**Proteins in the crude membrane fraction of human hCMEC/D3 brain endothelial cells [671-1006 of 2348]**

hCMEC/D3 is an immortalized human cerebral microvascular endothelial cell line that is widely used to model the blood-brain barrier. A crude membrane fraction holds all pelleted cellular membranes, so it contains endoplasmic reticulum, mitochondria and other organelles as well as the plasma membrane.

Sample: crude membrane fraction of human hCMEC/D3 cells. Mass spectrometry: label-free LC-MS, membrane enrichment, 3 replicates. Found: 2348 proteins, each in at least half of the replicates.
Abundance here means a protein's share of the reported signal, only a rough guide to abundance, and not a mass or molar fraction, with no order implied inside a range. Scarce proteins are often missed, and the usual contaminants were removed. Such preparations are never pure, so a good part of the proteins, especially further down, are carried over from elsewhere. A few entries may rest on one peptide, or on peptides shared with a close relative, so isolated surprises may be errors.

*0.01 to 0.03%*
  AARS1 Alanine--tRNA ligase, cytoplasmic — annotated in: cytoplasm and nucleus
  ABCD3 ATP-binding cassette sub-family D member 3 — annotated in: peroxisome
  ACADM Medium-chain specific acyl-CoA dehydrogenase, mitochondrial — annotated in: mitochondrion
  ACOT1 Acyl-coenzyme A thioesterase 1 — annotated in: cytoplasm and cytosol
  ACOT13 Acyl-coenzyme A thioesterase 13 — annotated in: cytoplasm and cytosol
  ACOT7 Cytosolic acyl coenzyme A thioester hydrolase — annotated in: cytoplasm and cytosol
  ACP2 Lysosomal acid phosphatase — annotated in: lysosome
  ACTR1A Alpha-centractin — annotated in: cytoplasm and cytoskeleton
  ADAM10 Disintegrin and metalloproteinase domain-containing protein 10 — annotated in: cell membrane and Golgi
  ADPGK ADP-dependent glucokinase — annotated in: secreted
  AGK Acylglycerol kinase, mitochondrial — annotated in: mitochondrion
  AIMP2 Aminoacyl tRNA synthase complex-interacting multifunctional protein 2 — annotated in: cytoplasm and cytosol
  AKAP12 A-kinase anchor protein 12 — annotated in: cytoplasm and cell cortex
  ALDH1B1 Aldehyde dehydrogenase X, mitochondrial — annotated in: mitochondrion
  ALDH6A1 Methylmalonate-semialdehyde/malonate-semialdehyde dehydrogenase [acylating], mitochondrial — annotated in: mitochondrion
  ALDH9A1 4-trimethylaminobutyraldehyde dehydrogenase — annotated in: cytoplasm and cytosol
  ALG5 Dolichyl-phosphate beta-glucosyltransferase — annotated in: endoplasmic reticulum
  AP1M1 AP-1 complex subunit mu-1 — annotated in: Golgi and cytoplasmic vesicle
  APEX1 DNA repair nuclease/redox regulator APEX1 — annotated in: nucleus and nucleolus
  APOL2 Apolipoprotein L2 — annotated in: cytoplasm
  ARHGDIA Rho GDP-dissociation inhibitor 1 — annotated in: cytoplasm
  ARL6IP5 PRA1 family protein 3 — annotated in: endoplasmic reticulum and cell membrane
  ARPC3 Actin-related protein 2/3 complex subunit 3 — annotated in: cytoplasm and cytoskeleton
  ARPC5 Actin-related protein 2/3 complex subunit 5 — annotated in: cytoplasm and cytoskeleton
  ATP1B1 Sodium/potassium-transporting ATPase subunit beta-1 — annotated in: cell membrane and apical cell membrane
  ATP5ME ATP synthase F(0) complex subunit e, mitochondrial — annotated in: mitochondrion
  ATP5MK ATP synthase F(0) complex subunit k, mitochondrial — annotated in: mitochondrion
  ATP5PF ATP synthase peripheral stalk subunit F6, mitochondrial — annotated in: mitochondrion
  ATP6AP2 Renin receptor
  ATP6V1F V-type proton ATPase subunit F — annotated in: cytoplasmic vesicle and secretory vesicle
  ATP8B1 Phospholipid-transporting ATPase IC — annotated in: cell membrane and apical cell membrane
  BAG2 BAG family molecular chaperone regulator 2
  BANF1 Barrier-to-autointegration factor — annotated in: nucleus and chromosome
  BCAP29 B-cell receptor-associated protein 29 — annotated in: endoplasmic reticulum
  BCL2L13 Bcl-2-like protein 13 — annotated in: mitochondrion and nucleus
  CACYBP Calcyclin-binding protein — annotated in: nucleus and cytoplasm
  CAPZA2 F-actin-capping protein subunit alpha-2
  CAV2 Caveolin-2 — annotated in: nucleus and cytoplasm
  CAVIN3 Caveolae-associated protein 3 — annotated in: cytoplasm and membrane
  CCDC47 PAT complex subunit CCDC47 — annotated in: endoplasmic reticulum and rough endoplasmic reticulum membrane
  CD276 CD276 antigen — annotated in: membrane
  CDCP1 CUB domain-containing protein 1 — annotated in: cell membrane and secreted
  CDH5 Cadherin-5 — annotated in: cell junction and adherens junction
  CDK5RAP3 CDK5 regulatory subunit-associated protein 3 — annotated in: endoplasmic reticulum and cytoplasm
  CFL2 Cofilin-2 — annotated in: nucleus and cytoplasm
  CHP1 Calcineurin B homologous protein 1 — annotated in: nucleus and cytoplasm
  CLDN1 Claudin-1 — annotated in: cell junction and tight junction
  CLDN11 Claudin-11 — annotated in: cell junction and tight junction
  CMC1 COX assembly mitochondrial protein homolog — annotated in: mitochondrion
  CNTNAP1 Contactin-associated protein 1 — annotated in: membrane and cell junction
  COL8A1 Collagen alpha-1(VIII) chain — annotated in: secreted and extracellular space
  COPB1 Coatomer subunit beta — annotated in: cytoplasm and Golgi
  COPE Coatomer subunit epsilon — annotated in: cytoplasm and Golgi
  COX6C Cytochrome c oxidase subunit 6C — annotated in: mitochondrion
  CPD Carboxypeptidase D — annotated in: cell membrane
  CPOX Oxygen-dependent coproporphyrinogen-III oxidase, mitochondrial — annotated in: mitochondrion
  CRAT Carnitine O-acetyltransferase — annotated in: endoplasmic reticulum and peroxisome
  CSRP1 Cysteine and glycine-rich protein 1 — annotated in: nucleus
  CUTA Protein CutA
  CYB5R1 NADH-cytochrome b5 reductase 1 — annotated in: membrane
  CYC1 Cytochrome c1, heme protein, mitochondrial — annotated in: mitochondrion
  CYRIB CYFIP-related Rac1 interactor B — annotated in: membrane and mitochondrion
  DAP3 Small ribosomal subunit protein mS29 — annotated in: mitochondrion
  DARS2 Aspartate--tRNA ligase, mitochondrial — annotated in: mitochondrion
  DCBLD2 Discoidin, CUB and LCCL domain-containing protein 2 — annotated in: membrane
  DDRGK1 DDRGK domain-containing protein 1 — annotated in: endoplasmic reticulum
  DDX1 ATP-dependent RNA helicase DDX1 — annotated in: nucleus and cytoplasm
  DHCR7 7-dehydrocholesterol reductase — annotated in: endoplasmic reticulum
  DHRS4 Dehydrogenase/reductase SDR family member 4 — annotated in: peroxisome and nucleus
  DHRS7 Dehydrogenase/reductase SDR family member 7 — annotated in: endoplasmic reticulum
  DIABLO Diablo IAP-binding mitochondrial protein — annotated in: mitochondrion and cytoplasm
  DNAJC10 DnaJ homolog subfamily C member 10 — annotated in: endoplasmic reticulum
  DNAJC11 DnaJ homolog subfamily C member 11 — annotated in: mitochondrion
  DNAJC3 DnaJ homolog subfamily C member 3 — annotated in: endoplasmic reticulum
  DNAJC5 DnaJ homolog subfamily C member 5 — annotated in: cytoplasm and cytosol
  DNASE2 Deoxyribonuclease-2-alpha — annotated in: lysosome
  DSTN Destrin
  EBP 3-beta-hydroxysteroid-Delta(8),Delta(7)-isomerase — annotated in: endoplasmic reticulum and nucleus
  ECI1 Enoyl-CoA delta isomerase 1, mitochondrial — annotated in: mitochondrion
  EEA1 Early endosome antigen 1 — annotated in: cytoplasm and early endosome membrane
  EEF1B2 Elongation factor 1-beta
  EEF1E1 Eukaryotic translation elongation factor 1 epsilon-1 — annotated in: cytoplasm and cytosol
  EIF3B Eukaryotic translation initiation factor 3 subunit B — annotated in: cytoplasm and stress granule
  EIF3F Eukaryotic translation initiation factor 3 subunit F — annotated in: cytoplasm
  EIF4H Eukaryotic translation initiation factor 4H — annotated in: cytoplasm and perinuclear region
  EMC2 ER membrane protein complex subunit 2 — annotated in: endoplasmic reticulum
  EMC8 ER membrane protein complex subunit 8 — annotated in: endoplasmic reticulum
  ERAP2 Endoplasmic reticulum aminopeptidase 2 — annotated in: endoplasmic reticulum
  ERGIC1 Endoplasmic reticulum-Golgi intermediate compartment protein 1 — annotated in: endoplasmic reticulum and Golgi
  ETF1 Eukaryotic peptide chain release factor subunit 1 — annotated in: cytoplasm
  F11R Junctional adhesion molecule A — annotated in: cell junction and tight junction
  FADS2 Acyl-CoA 6-desaturase — annotated in: endoplasmic reticulum
  FARSB Phenylalanine--tRNA ligase beta subunit — annotated in: cytoplasm
  FASN Fatty acid synthase — annotated in: cytoplasm and melanosome
  FECH Ferrochelatase, mitochondrial — annotated in: mitochondrion
  FEN1 Flap endonuclease 1 — annotated in: nucleus and nucleolus
  FERMT2 Fermitin family homolog 2 — annotated in: cytoplasm and cell cortex
  FIS1 Mitochondrial fission 1 protein — annotated in: mitochondrion and peroxisome
  FKBP10 Peptidyl-prolyl cis-trans isomerase FKBP10 — annotated in: endoplasmic reticulum
  FNDC3B Fibronectin type III domain-containing protein 3B — annotated in: membrane
  FSCN1 Fascin — annotated in: cytoplasm and cytosol
  G3BP1 Ras GTPase-activating protein-binding protein 1 — annotated in: cytoplasm and cytosol
  G6PD Glucose-6-phosphate 1-dehydrogenase — annotated in: cytoplasm and cytosol
  GARS1 Glycine--tRNA ligase — annotated in: cytoplasm and cell projection
  GGH Gamma-glutamyl hydrolase — annotated in: secreted and extracellular space
  GLIPR1 Glioma pathogenesis-related protein 1 — annotated in: membrane
  GLIPR2 Golgi-associated plant pathogenesis-related protein 1 — annotated in: Golgi
  GLMP Glycosylated lysosomal membrane protein — annotated in: lysosome
  GLRX5 Glutaredoxin-related protein 5, mitochondrial — annotated in: mitochondrion
  GNAQ Guanine nucleotide-binding protein G(q) subunit alpha — annotated in: cell membrane and Golgi
  GNB4 Guanine nucleotide-binding protein subunit beta-4
  GNG2 Guanine nucleotide-binding protein G(I)/G(S)/G(O) subunit gamma-2 — annotated in: cell membrane
  GOLT1B Vesicle transport protein GOT1B — annotated in: Golgi
  GPX1 Glutathione peroxidase 1 — annotated in: cytoplasm and mitochondrion
  GRPEL1 GrpE protein homolog 1, mitochondrial — annotated in: mitochondrion
  GSN Gelsolin — annotated in: cytoplasm and cytoskeleton
  GSTO1 Glutathione S-transferase omega-1 — annotated in: cytoplasm and cytosol
  H1-0 Histone H1.0 — annotated in: nucleus and chromosome
  H1-10 Histone H1.10 — annotated in: nucleus and chromosome
  HADH Hydroxyacyl-coenzyme A dehydrogenase, mitochondrial — annotated in: mitochondrion
  HEXA Beta-hexosaminidase subunit alpha — annotated in: lysosome
  HMGB1 High mobility group protein B1 — annotated in: nucleus and chromosome
  HMGCL Hydroxymethylglutaryl-CoA lyase, mitochondrial — annotated in: mitochondrion and peroxisome
  HMOX2 Heme oxygenase 2 — annotated in: microsome membrane and endoplasmic reticulum
  HNRNPC Heterogeneous nuclear ribonucleoproteins C1/C2 — annotated in: nucleus
  HNRNPH1 Heterogeneous nuclear ribonucleoprotein H — annotated in: nucleus and nucleoplasm
  HNRNPU Heterogeneous nuclear ribonucleoprotein U — annotated in: nucleus and chromosome
  HSDL1 Inactive hydroxysteroid dehydrogenase-like protein 1 — annotated in: mitochondrion
  HSPA4 Heat shock 70 kDa protein 4 — annotated in: cytoplasm
  IDH3G Isocitrate dehydrogenase [NAD] subunit gamma, mitochondrial — annotated in: mitochondrion
  IFI16 Gamma-interferon-inducible protein 16 — annotated in: nucleus and cytoplasm
  IGF2BP3 Insulin-like growth factor 2 mRNA-binding protein 3 — annotated in: nucleus and cytoplasm
  IPO5 Importin-5 — annotated in: cytoplasm and nucleus
  ITGA1 Integrin alpha-1 — annotated in: membrane
  ITGB3 Integrin beta-3 — annotated in: cell membrane and cell projection
  ITGB5 Integrin beta-5 — annotated in: cell membrane
  KDSR 3-ketodihydrosphingosine reductase — annotated in: endoplasmic reticulum
  KIF5B Kinesin-1 heavy chain — annotated in: cytoplasm and cytoskeleton
  LAMC1 Laminin subunit gamma-1 — annotated in: secreted and extracellular space
  LAMTOR2 Ragulator complex protein LAMTOR2 — annotated in: late endosome membrane and lysosome
  LAMTOR4 Ragulator complex protein LAMTOR4 — annotated in: lysosome
  LAP3 Cytosol aminopeptidase — annotated in: cytoplasm
  LASP1 LIM and SH3 domain protein 1 — annotated in: cytoplasm and cell cortex
  LIMA1 LIM domain and actin-binding protein 1 — annotated in: cytoplasm and cell junction
  LMNA Prelamin-A/C — annotated in: nucleus and nucleoplasm
  LNPK Endoplasmic reticulum junction formation protein lunapark — annotated in: endoplasmic reticulum
  LRRC8A Volume-regulated anion channel subunit LRRC8A — annotated in: cell membrane and lysosome
  MACF1 Microtubule-actin cross-linking factor 1, isoforms 1/2/3/4/5 — annotated in: cytoplasm and cytoskeleton
  MACROD1 ADP-ribose glycohydrolase MACROD1 — annotated in: nucleus
  MAP4 Microtubule-associated protein 4 — annotated in: cytoplasm and cytoskeleton
  MARS1 Methionine--tRNA ligase, cytoplasmic — annotated in: cytoplasm and cytosol
  MCCC2 Methylcrotonoyl-CoA carboxylase beta chain, mitochondrial — annotated in: mitochondrion
  MCFD2 Multiple coagulation factor deficiency protein 2 — annotated in: endoplasmic reticulum and Golgi
  MCM3 DNA replication licensing factor MCM3 — annotated in: nucleus and chromosome
  MDH1 Malate dehydrogenase, cytoplasmic — annotated in: cytoplasm and cytosol
  MEAK7 MTOR-associated protein MEAK7 — annotated in: membrane and cytoplasm
  MFGE8 Lactadherin — annotated in: membrane and secreted
  MFSD1 Lysosomal dipeptide transporter MFSD1 — annotated in: lysosome
  MMP14 Matrix metalloproteinase-14 — annotated in: cell membrane and melanosome
  MPDU1 Mannose-P-dolichol utilization defect 1 protein — annotated in: membrane
  MRPL11 Large ribosomal subunit protein uL11m — annotated in: mitochondrion
  MRPL19 Large ribosomal subunit protein bL19m — annotated in: mitochondrion
  MRPL39 Large ribosomal subunit protein mL39 — annotated in: mitochondrion
  MT-ATP6 ATP synthase F(0) complex subunit a — annotated in: mitochondrion
  MTHFD1 C-1-tetrahydrofolate synthase, cytoplasmic — annotated in: cytoplasm
  MTHFD1L Monofunctional C1-tetrahydrofolate synthase, mitochondrial — annotated in: mitochondrion
  MTHFD2 Bifunctional methylenetetrahydrofolate dehydrogenase/cyclohydrolase, mitochondrial — annotated in: mitochondrion
  MX1 Interferon-induced GTP-binding protein Mx1 — annotated in: cytoplasm and endoplasmic reticulum
  MYADM Myeloid-associated differentiation marker — annotated in: membrane
  N/A 40S ribosomal protein S15a
  NAP1L1 Nucleosome assembly protein 1-like 1 — annotated in: nucleus and melanosome
  NCKAP1 Nck-associated protein 1 — annotated in: cell membrane and cell projection
  NDUFA10 NADH dehydrogenase [ubiquinone] 1 alpha subcomplex subunit 10, mitochondrial — annotated in: mitochondrion
  NDUFA13 NADH dehydrogenase [ubiquinone] 1 alpha subcomplex subunit 13 — annotated in: mitochondrion and nucleus
  NDUFA6 NADH dehydrogenase [ubiquinone] 1 alpha subcomplex subunit 6 — annotated in: mitochondrion
  NDUFAB1 Acyl carrier protein, mitochondrial — annotated in: mitochondrion
  NDUFB10 NADH dehydrogenase [ubiquinone] 1 beta subcomplex subunit 10 — annotated in: mitochondrion
  NDUFS4 NADH dehydrogenase [ubiquinone] iron-sulfur protein 4, mitochondrial — annotated in: mitochondrion
  NDUFS7 NADH dehydrogenase [ubiquinone] iron-sulfur protein 7, mitochondrial — annotated in: mitochondrion
  NECTIN2 Nectin-2 — annotated in: cell membrane
  NHERF1 Na(+)/H(+) exchange regulatory cofactor NHE-RF1 — annotated in: cytoplasm and apical cell membrane
  NHERF2 Na(+)/H(+) exchange regulatory cofactor NHE-RF2 — annotated in: endomembrane system and nucleus
  NIPSNAP1 Protein NipSnap homolog 1 — annotated in: mitochondrion
  NIPSNAP3A Protein NipSnap homolog 3A — annotated in: cytoplasm and cytosol
  NME1 Nucleoside diphosphate kinase A — annotated in: cytoplasm and nucleus
  NUCB2 Nucleobindin-2 — annotated in: Golgi and membrane
  OSBPL8 Oxysterol-binding protein-related protein 8 — annotated in: endoplasmic reticulum and nucleus
  OSTC Oligosaccharyltransferase complex subunit OSTC — annotated in: endoplasmic reticulum and membrane
  P2RX4 P2X purinoceptor 4 — annotated in: cell membrane and lysosome
  P3H1 Prolyl 3-hydroxylase 1 — annotated in: endoplasmic reticulum and secreted
  PALM2AKAP2 PALM2-AKAP2 fusion protein — annotated in: apical cell membrane
  PARK7 Parkinson disease protein 7 — annotated in: cell membrane and cytoplasm
  PCBP1 Poly(rC)-binding protein 1 — annotated in: nucleus and cytoplasm
  PCNA Proliferating cell nuclear antigen — annotated in: nucleus
  PCYOX1 Prenylcysteine oxidase 1 — annotated in: lysosome
  PDCD6 Programmed cell death protein 6 — annotated in: endoplasmic reticulum and cytoplasmic vesicle
  PDPR Pyruvate dehydrogenase phosphatase regulatory subunit, mitochondrial — annotated in: mitochondrion
  PEBP1 Phosphatidylethanolamine-binding protein 1 — annotated in: cytoplasm
  PECAM1 Platelet endothelial cell adhesion molecule — annotated in: cell membrane and membrane raft
  PGAM1 Phosphoglycerate mutase 1
  PGD 6-phosphogluconate dehydrogenase, decarboxylating — annotated in: cytoplasm
  PKP2 Plakophilin-2 — annotated in: nucleus and cell junction
  PLD3 5'-3' exonuclease PLD3 — annotated in: endoplasmic reticulum and lysosome
  PLIN3 Perilipin-3 — annotated in: lipid droplet and endosome membrane
  PLXND1 Plexin-D1 — annotated in: cell membrane and cell projection
  PMPCA Mitochondrial-processing peptidase subunit alpha — annotated in: mitochondrion
  PMPCB Mitochondrial-processing peptidase subunit beta — annotated in: mitochondrion
  PON2 Serum paraoxonase/arylesterase 2 — annotated in: membrane
  POR NADPH--cytochrome P450 reductase — annotated in: endoplasmic reticulum
  PPP1CA Serine/threonine-protein phosphatase PP1-alpha catalytic subunit — annotated in: cytoplasm and nucleus
  PPP2R1A Serine/threonine-protein phosphatase 2A 65 kDa regulatory subunit A alpha isoform — annotated in: cytoplasm and nucleus
  PPT1 Palmitoyl-protein thioesterase 1 — annotated in: lysosome and secreted
  PRAF2 PRA1 family protein 2 — annotated in: endosome membrane
  PSMA2 Proteasome subunit alpha type-2 — annotated in: cytoplasm and nucleus
  PSMA3 Proteasome subunit alpha type-3 — annotated in: cytoplasm and nucleus
  PSMA4 Proteasome subunit alpha type-4 — annotated in: cytoplasm and nucleus
  PSMA5 Proteasome subunit alpha type-5 — annotated in: cytoplasm and nucleus
  PSMA6 Proteasome subunit alpha type-6 — annotated in: cytoplasm and nucleus
  PSMA7 Proteasome subunit alpha type-7 — annotated in: cytoplasm and nucleus
  PSMB2 Proteasome subunit beta type-2 — annotated in: cytoplasm and nucleus
  PSMD11 26S proteasome non-ATPase regulatory subunit 11 — annotated in: nucleus and cytoplasm
  PSMD2 26S proteasome non-ATPase regulatory subunit 2
  PSME2 Proteasome activator complex subunit 2
  PTGES2 Prostaglandin E synthase 2 — annotated in: Golgi and cytoplasm
  PTMA Prothymosin alpha — annotated in: nucleus
  PTRH2 Peptidyl-tRNA hydrolase 2, mitochondrial — annotated in: mitochondrion
  PYCR1 Pyrroline-5-carboxylate reductase 1, mitochondrial — annotated in: mitochondrion
  QARS1 Glutamine--tRNA ligase — annotated in: cytoplasm and cytosol
  RAB13 Ras-related protein Rab-13 — annotated in: cell membrane and cytoplasmic vesicle membrane
  RAB18 Ras-related protein Rab-18 — annotated in: endoplasmic reticulum and Golgi
  RAB1B Ras-related protein Rab-1B — annotated in: cytoplasm and membrane
  RAB35 Ras-related protein Rab-35 — annotated in: cell membrane and membrane
  RAB5A Ras-related protein Rab-5A — annotated in: cell membrane and early endosome membrane
  RAB5B Ras-related protein Rab-5B — annotated in: cell membrane and early endosome membrane
  RAB8A Ras-related protein Rab-8A — annotated in: cell membrane and Golgi
  RAB8B Ras-related protein Rab-8B — annotated in: cell membrane and cytoplasmic vesicle
  RANBP1 Ran-specific GTPase-activating protein
  RAP1B Ras-related protein Rap-1b — annotated in: cell membrane and cytoplasm
  RCN2 Reticulocalbin-2 — annotated in: endoplasmic reticulum
  RDX Radixin — annotated in: cell membrane and cytoplasm
  RECQL ATP-dependent DNA helicase Q1 — annotated in: nucleus
  RER1 Protein RER1 — annotated in: Golgi
  RHOT2 Mitochondrial Rho GTPase 2 — annotated in: mitochondrion
  RMDN1 Regulator of microtubule dynamics protein 1 — annotated in: cytoplasm and cytoskeleton
  RMDN3 Regulator of microtubule dynamics protein 3 — annotated in: mitochondrion and cytoplasm
  RNH1 Ribonuclease inhibitor — annotated in: cytoplasm and nucleus
  RP2 Protein XRP2 — annotated in: cell membrane and cell projection
  RPL21 Large ribosomal subunit protein eL21 — annotated in: cytoplasm and cytosol
  RPL23A Large ribosomal subunit protein uL23 — annotated in: cytoplasm and nucleus
  RPL24 Large ribosomal subunit protein eL24 — annotated in: cytoplasm
  RPL34 Large ribosomal subunit protein eL34 — annotated in: cytoplasm and cytosol
  RPS11 Small ribosomal subunit protein uS17 — annotated in: cytoplasm and nucleus
  RPS14 Small ribosomal subunit protein uS11 — annotated in: cytoplasm and nucleus
  RPS21 Small ribosomal subunit protein eS21 — annotated in: cytoplasm and cytosol
  RPS24 Small ribosomal subunit protein eS24 — annotated in: cytoplasm and nucleus
  RPS26 Small ribosomal subunit protein eS26 — annotated in: cytoplasm and cytosol
  RPS28 Small ribosomal subunit protein eS28 — annotated in: cytoplasm and cytosol
  RRAGC Ras-related GTP-binding protein C — annotated in: cytoplasm and nucleus
  RTCB RNA-splicing ligase RtcB homolog — annotated in: nucleus and cytoplasm
  RTRAF RNA transcription, translation and transport factor protein — annotated in: nucleus and cytoplasm
  S100A16 Protein S100-A16 — annotated in: nucleus and nucleolus
  SACM1L Phosphatidylinositol-3-phosphatase SAC1 — annotated in: endoplasmic reticulum and Golgi
  SAR1A Small COPII coat GTPase SAR1A — annotated in: endoplasmic reticulum and Golgi
  SCAMP4 Secretory carrier-associated membrane protein 4 — annotated in: membrane
  SCARB1 Scavenger receptor class B member 1 — annotated in: cell membrane and membrane
  SCCPDH Saccharopine dehydrogenase-like oxidoreductase
  SCRIB Protein scribble homolog — annotated in: cell membrane and cell junction
  SDHB Succinate dehydrogenase [ubiquinone] iron-sulfur subunit, mitochondrial — annotated in: mitochondrion
  SEC61G Protein transport protein Sec61 subunit gamma — annotated in: endoplasmic reticulum
  SEC62 Translocation protein SEC62 — annotated in: endoplasmic reticulum
  SELENOF Selenoprotein F — annotated in: endoplasmic reticulum
  SERBP1 SERPINE1 mRNA-binding protein 1 — annotated in: cytoplasm and nucleus
  SFPQ Splicing factor, proline- and glutamine-rich — annotated in: nucleus and cytoplasm
  SGPL1 Sphingosine-1-phosphate lyase 1 — annotated in: endoplasmic reticulum
  SLC12A4 Solute carrier family 12 member 4 — annotated in: cell membrane
  SLC25A12 Electrogenic aspartate/glutamate antiporter SLC25A12, mitochondrial — annotated in: mitochondrion
  SLC25A22 Mitochondrial glutamate carrier 1 — annotated in: mitochondrion
  SLC29A1 Equilibrative nucleoside transporter 1 — annotated in: basolateral cell membrane and apical cell membrane
  SLC2A3 Solute carrier family 2, facilitated glucose transporter member 3 — annotated in: cell membrane and perikaryon
  SLC35B2 Adenosine 3'-phospho 5'-phosphosulfate transporter 1 — annotated in: Golgi
  SLC38A1 Sodium-coupled neutral amino acid symporter 1 — annotated in: cell membrane
  SLIRP SRA stem-loop-interacting RNA-binding protein, mitochondrial — annotated in: mitochondrion and nucleus
  SOAT1 Sterol O-acyltransferase 1 — annotated in: endoplasmic reticulum
  SPCS1 Signal peptidase complex subunit 1 — annotated in: endoplasmic reticulum
  SPCS2 Signal peptidase complex subunit 2 — annotated in: endoplasmic reticulum
  SPNS1 Protein spinster homolog 1 — annotated in: lysosome and mitochondrion
  SPTLC1 Serine palmitoyltransferase 1 — annotated in: endoplasmic reticulum
  SRPRA Signal recognition particle receptor subunit alpha — annotated in: endoplasmic reticulum
  SRSF3 Serine/arginine-rich splicing factor 3 — annotated in: nucleus and cytoplasm
  SSB Lupus La protein — annotated in: nucleus
  STIM1 Stromal interaction molecule 1 — annotated in: cell membrane and endoplasmic reticulum
  STIP1 Stress-induced-phosphoprotein 1 — annotated in: cytoplasm and nucleus
  STMN1 Stathmin — annotated in: cytoplasm and cytoskeleton
  STX5 Syntaxin-5 — annotated in: endoplasmic reticulum and Golgi
  STXBP1 Syntaxin-binding protein 1 — annotated in: cytoplasm and cytosol
  STXBP2 Syntaxin-binding protein 2
  SYNJ2BP-COX16 SYNJ2BP-COX16 readthrough
  SYTL4 Synaptotagmin-like protein 4 — annotated in: membrane and cell membrane
  TACO1 Translational activator of cytochrome c oxidase 1 — annotated in: mitochondrion
  TACSTD2 Tumor-associated calcium signal transducer 2 — annotated in: membrane
  TAP2 Antigen peptide transporter 2 — annotated in: endoplasmic reticulum
  TBL2 Transducin beta-like protein 2
  TFAM Transcription factor A, mitochondrial — annotated in: mitochondrion
  THBS1 Thrombospondin-1 — annotated in: secreted and cell surface
  TIMM13 Mitochondrial import inner membrane translocase subunit Tim13 — annotated in: mitochondrion
  TIMM50 Mitochondrial import inner membrane translocase subunit TIM50 — annotated in: mitochondrion and nucleus
  TIMM9 Mitochondrial import inner membrane translocase subunit Tim9 — annotated in: mitochondrion
  TM9SF4 Transmembrane 9 superfamily member 4 — annotated in: membrane and Golgi
  TMED5 Transmembrane emp24 domain-containing protein 5 — annotated in: endoplasmic reticulum and Golgi
  TMED9 Transmembrane emp24 domain-containing protein 9 — annotated in: endoplasmic reticulum and Golgi
  TMEM106B Transmembrane protein 106B — annotated in: late endosome membrane and lysosome
  TMEM165 Putative divalent cation/proton antiporter TMEM165 — annotated in: Golgi
  TMEM192 Transmembrane protein 192 — annotated in: lysosome and late endosome
  TMEM205 Transmembrane protein 205 — annotated in: membrane
  TMEM30A Cell cycle control protein 50A — annotated in: membrane and cell membrane
  TOR1A Torsin-1A — annotated in: endoplasmic reticulum and nucleus
  TOR1AIP2 Torsin-1A-interacting protein 2 — annotated in: endoplasmic reticulum and nucleus
  TRMT10C tRNA methyltransferase 10 homolog C — annotated in: mitochondrion
  TSPAN6 Tetraspanin-6 — annotated in: membrane
  TUBB6 Tubulin beta-6 chain — annotated in: cytoplasm and cytoskeleton
  TXN Thioredoxin — annotated in: nucleus and cytoplasm
  TXN2 Thioredoxin, mitochondrial — annotated in: mitochondrion
  TXNRD1 Thioredoxin reductase 1, cytoplasmic — annotated in: cytoplasm and nucleus
  UBE2N Ubiquitin-conjugating enzyme E2 N — annotated in: nucleus and cytoplasm
  UBXN4 UBX domain-containing protein 4 — annotated in: endoplasmic reticulum and nucleus
  UCHL1 Ubiquitin carboxyl-terminal hydrolase isozyme L1 — annotated in: cytoplasm and endoplasmic reticulum
  UQCRB Cytochrome b-c1 complex subunit 7 — annotated in: mitochondrion
  UQCRH Cytochrome b-c1 complex subunit 6, mitochondrial — annotated in: mitochondrion
  VAMP7 Vesicle-associated membrane protein 7 — annotated in: cytoplasmic vesicle and secretory vesicle membrane
  VKORC1L1 Vitamin K epoxide reductase complex subunit 1-like protein 1 — annotated in: endoplasmic reticulum
  VPS26A Vacuolar protein sorting-associated protein 26A — annotated in: cytoplasm and endosome membrane
  YARS1 Tyrosine--tRNA ligase, cytoplasmic — annotated in: cytoplasm and nucleus
  YARS2 Tyrosine--tRNA ligase, mitochondrial — annotated in: mitochondrion
  YBX1 Y-box-binding protein 1 — annotated in: cytoplasm and nucleus
  YES1 Tyrosine-protein kinase Yes — annotated in: cell membrane and cytoplasm
  ZW10 Centromere/kinetochore protein zw10 homolog — annotated in: cytoplasm and endoplasmic reticulum